# LACTB2 lactamase, beta 2, Equus caballus

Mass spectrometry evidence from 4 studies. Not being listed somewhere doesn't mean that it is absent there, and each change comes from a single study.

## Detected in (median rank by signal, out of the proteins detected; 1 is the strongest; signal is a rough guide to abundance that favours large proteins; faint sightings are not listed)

left atrium: no. 690 of 3100 (3 studies, 440 to 1600)
left ventricle: no. 980 of 3600 (2 studies, 390 to 1600)
right atrium: no. 1100 of 3900 (2 studies, 440 to 1700)
right ventricle: no. 1400 of 4600 (1 study)
deep digital flexor tendon: no. 2500 of 3900 (1 study)

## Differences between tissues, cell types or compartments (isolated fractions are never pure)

deep digital flexor tendon vs common digital extensor tendon, in Equus caballus: 1.7-fold higher (n=19)